Title: Vitis vinifera VIT_00s0194g00030 Histidine kinase/HSP90-like ATPase domain-containing protein

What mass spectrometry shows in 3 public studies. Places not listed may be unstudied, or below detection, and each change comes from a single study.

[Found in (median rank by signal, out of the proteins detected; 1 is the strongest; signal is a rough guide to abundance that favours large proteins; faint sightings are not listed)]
- leaf (Vitis vinifera with Grapevine red blotch virus)  no. 200 of 3000 (1 study)
- berry mesocarp  no. 150 of 1400 (1 study)
- young leaf  no. 210 of 2400 (1 study)
- young leaf (Vitis vinifera with Grapevine red blotch virus)  no. 220 of 2400 (1 study)
- leaf  no. 250 of 2900 (1 study)
- leaf petiole  no. 370 of 3900 (1 study)
- leaf petiole (Vitis vinifera with Grapevine red blotch virus)  no. 510 of 4000 (1 study)
- berry skin (Vitis vinifera with Vitis berlandieri with Vitis riparia)  no. 270 of 1000 (1 study)
- berry skin  no. 280 of 1000 (1 study)
- berry skin (Vitis vinifera with Vitis labrusca)  no. 300 of 820 (1 study)